Effect of glutamine withdrawal on TCA cycle metabolites in human DIPG IV glioma cells

DIPG IV, an H3 K27M-mutant diffuse intrinsic pontine glioma cell line, was cultured in glutamine-free medium and compared with cells in regular glutamine-containing medium. Glutamine supplies glutamate and alpha-ketoglutarate for TCA cycle anaplerosis, and these cells are reported to depend on it for survival. Cell extracts were analysed by GC-MS for TCA cycle intermediates and related metabolites.

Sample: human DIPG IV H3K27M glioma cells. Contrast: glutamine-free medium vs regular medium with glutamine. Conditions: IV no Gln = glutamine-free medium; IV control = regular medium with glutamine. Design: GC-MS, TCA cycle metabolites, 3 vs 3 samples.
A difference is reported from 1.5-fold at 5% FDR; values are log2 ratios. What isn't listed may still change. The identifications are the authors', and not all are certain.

Of 11 compounds tested, 1 was higher and 5 lower in “IV no Gln” than in “IV control”.

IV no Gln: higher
  2-Hydroxyglutaric acid	+1.2, 3/3 agree

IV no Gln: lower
  Aspartic acid	-5.3, 3/3 agree
  Glutamic acid	-3.6, 3/3 agree
  Malic acid	-3.2, 3/3 agree
  Succinic acid	-1.9, 3/3 agree
  Fumaric acid	-1.7, 3/3 agree

Without glutamine, aspartate and glutamate fall most strongly, together with malate, succinate and fumarate, consistent with loss of glutamine-driven anaplerosis; aspartate is made from oxaloacetate and so depends on TCA cycle flux. 2-Hydroxyglutaric acid rises modestly.